Title: Camk2d (calcium/calmodulin-dependent protein kinase type II subunit delta isoform X10) in Cavia porcellus

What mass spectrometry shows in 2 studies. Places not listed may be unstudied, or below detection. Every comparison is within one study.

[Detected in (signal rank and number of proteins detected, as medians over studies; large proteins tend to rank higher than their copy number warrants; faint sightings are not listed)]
* retina  rank 280 of 6600 (1 study)
* choroid  rank 360 of 6700 (1 study)
* sclera  rank 440 of 6100 (1 study)

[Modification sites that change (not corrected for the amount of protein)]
* S330 phosphorylation (XP_013006079.1): aortic constriction plus isoproterenol heart failure vs sham control, in left ventricle free wall of guinea pig hearts: 1.6× higher (n=4)
* S333 phosphorylation (XP_013006079.1): aortic constriction plus isoproterenol heart failure vs sham control, in left ventricle free wall of guinea pig hearts: 1.7× higher (n=4)
* T331 phosphorylation (XP_013006079.1): aortic constriction plus isoproterenol heart failure vs sham control, in left ventricle free wall of guinea pig hearts: 1.5× higher (n=4)
* T337 phosphorylation (XP_013006079.1): aortic constriction plus isoproterenol heart failure vs sham control, in left ventricle free wall of guinea pig hearts: 1.8× higher (n=4)